Title: Polar metabolites in human iPSC-derived neural progenitor cells from a CRISPR-corrected Fragile X line (HILIC, positive mode)

Fragile X syndrome is caused by a CGG repeat expansion in FMR1 that silences the gene and removes its protein, FMRP, an RNA-binding regulator of translation. Here, induced pluripotent stem cells from a male Fragile X patient were corrected by CRISPR editing to restore FMR1. The rescued line was turned into neural progenitor cells through embryoid body formation under dual SMAD inhibition and rosette selection. Cell pellets were extracted with cold 80% methanol and analysed by HILIC LC-MS in positive ion mode.

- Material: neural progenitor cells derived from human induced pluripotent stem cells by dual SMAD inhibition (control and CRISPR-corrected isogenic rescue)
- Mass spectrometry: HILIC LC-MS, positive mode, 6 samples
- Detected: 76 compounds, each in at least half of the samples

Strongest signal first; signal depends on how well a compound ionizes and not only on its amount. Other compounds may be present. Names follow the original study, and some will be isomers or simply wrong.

- Phosphocholine
- 3-Dehydroxycarnitine
- Glutamine
- Glutathione
- Proline
- Creatine
- Pantothenic acid
- Carnitine
- Isoleucine
- CDP-choline
- Asparagine
- Arginine: found in 3 of 6
- Betaine
- beta-Alanine
- Pyridoxine
- CAR 2:0
- UDP-N-acetylgalactosamine
- Acetylcholine
- NAD+
- Lysine
- 2-Aminoadipic acid
- trans-4-Hydroxyproline
- Leucine
- Threonine
- Phosphoethanolamine
- Homoserine
- Phenylalanine
- Acetyl-CoA
- Ornithine
- Serine
- Sarcosine
- Alanine
- Biotin
- Citrulline
- Tyrosine
- 3-Aminoisobutanoic acid
- Methionine
- Choline
- Tryptophan
- Nicotinamide
- Taurine
- 4-Guanidinobutanoic acid
- Thiamine
- Cystathionine
- cis-4-Hydroxy-D-proline
- Creatinine
- S-Adenosylmethionine
- 5'-Methylthioadenosine
- Hypotaurine
- N-Acetylneuraminic acid
- Glutathione disulfide
- Cysteinylglycine
- N6,N6,N6-Trimethyllysine
- Guanidoacetic acid
- Trigonelline
- Dihydrouracil
- 5-Aminolevulinic acid
- Glycine
- Galactosamine
- 1-Methylnicotinamide
- Argininosuccinic acid
- N-Acetylasparagine: found in 3 of 6
- Mannosamine: found in 4 of 6
- Dimethylarginine
- Guanine
- Glucosamine
- Cystine: found in 3 of 6
- Glucosamine 6-sulfate: found in 3 of 6
- 3-Methylhistidine
- NADP+
- S-Adenosylhomocysteine
- NADPH: found in 5 of 6
- 5-Methylcytosine
- CAR DC5:0
- Coenzyme A: found in 4 of 6
- Cytidine: found in 3 of 6

Phosphocholine leads the list, and CDP-choline, choline and phosphoethanolamine are also detected, so the intermediates of phospholipid head-group synthesis are well represented. Glutamine, glutathione, proline and creatine are also prominent, along with carnitine and its precursor gamma-butyrobetaine (listed as 3-dehydroxycarnitine). Signal intensity depends on how well each compound ionizes, so ranks between different metabolites are only a rough guide to their relative amounts. The six replicates are cultures derived from one donor's corrected line, not separate individuals.